== Primary metabolites in serum of uninfected adult male C57BL/6 mice ==

Serum was taken by retro-orbital bleed from uninfected adult male C57BL/6 mice after a 4-hour fast. The mice served as controls in a study of cachexia caused by chronic Toxoplasma gondii infection. Small polar metabolites, such as amino acids, organic acids, sugars and free fatty acids, were measured by untargeted gas chromatography–time-of-flight mass spectrometry after chemical derivatization.

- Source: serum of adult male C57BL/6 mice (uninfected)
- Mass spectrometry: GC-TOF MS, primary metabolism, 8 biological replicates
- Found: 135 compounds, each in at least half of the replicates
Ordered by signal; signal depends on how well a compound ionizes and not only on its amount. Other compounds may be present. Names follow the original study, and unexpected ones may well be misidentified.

- Lactic acid
- Alanine
- Pyroglutamic acid
- Valine
- Urea
- Glucose
- Citric acid
- Leucine
- Glycerol
- Isoleucine
- Stearic acid
- Tyrosine
- Glycine
- Lysine
- Phosphate
- Serine
- 3-Hydroxybutyric acid
- Threonine
- Mannose
- Ornithine
- Tryptophan
- Pyruvic acid
- myo-Inositol
- Taurine
- Methionine
- Palmitic acid
- Phenylalanine
- Glutamine
- beta-Alanine
- Ethanolamine
- Uric acid
- Malic acid
- Dehydroascorbic acid
- 2-Hydroxybutyric acid
- Hexuronic acid
- Histidine
- 2-Aminobutyric acid
- Ribose
- Sorbitol
- Fumaric acid
- 2-Oxoglutaric acid
- Glycolic acid
- Glycerol 3-phosphate
- Dihydroxyacetone
- Pelargonic acid
- Glutamic acid
- Benzoic acid
- Isocitric acid
- 3-Aminoisobutyric acid
- Fucose
- Hydrocinnamic acid
- Xylose
- Pseudouridine
- Aspartic acid
- Uracil
- Lyxitol
- Threonic acid
- Creatinine
- Asparagine
- Citrulline
- Fructose
- Glyceric acid
- Erythritol
- Oleic acid
- Succinic acid
- Cysteine
- Thymidine
- Linoleic acid
- Lactamide
- Xylulose
- 2-Ketoisocaproic acid
- Cholesterol
- Lyxose
- 2-Aminoadipic acid
- Lauric acid
- 3-Hydroxypropionic acid
- Allantoic acid
- Heptadecanoic acid
- Indole-3-propionic acid
- Xylitol
- Arachidic acid
- Isothreonic acid
- N-Acetylglycine
- Thymine
- 2-Deoxytetronic acid
- Arachidonic acid
- Glucaric acid
- Aconitic acid
- Maltose
- Behenic acid
- 2-Hydroxyglutaric acid
- Orotic acid
- Indole-3-lactic acid
- Cystine
- Hexitol
- N-Acetylhexosamine
- trans-4-Hydroxyproline
- Myristic acid
- Pantothenic acid
- Shikimic acid
- 3,6-Anhydrogalactose
- 2,3-Dihydroxybutanoic acid
- Putrescine
- Erythrono-1,4-lactone
- Palmitoleic acid
- Hippuric acid
- Ribitol
- Oxalic acid
- Uridine
- N-Acetylaspartic acid
- Squalene
- Glycerol 3-galactoside
- Homoserine
- N-Acetyltryptophan
- Trehalose
- Capric acid
- UDP-glucuronic acid
- Threitol
- Ribose 5-phosphate
- Glucose 6-phosphate
- Ribonic acid
- Octadecanol
- Phosphoethanolamine
- Pinitol
- Ribulose 5-phosphate
- 5-Methoxytryptamine
- Xanthosine
- Adenosine
- Glutaric acid
- Sucrose
- Inositol 4-phosphate
- Inosine
- Sophorose
- 3-Hydroxy-3-methylglutaric acid
- AMP

Lactate, alanine, branched-chain amino acids, urea and glucose lead the list, as expected for circulating blood metabolites. Pyroglutamic acid ranks high partly because glutamine and glutamate cyclize during GC derivatization. Plant-derived compounds such as pinitol probably come from the diet or bedding.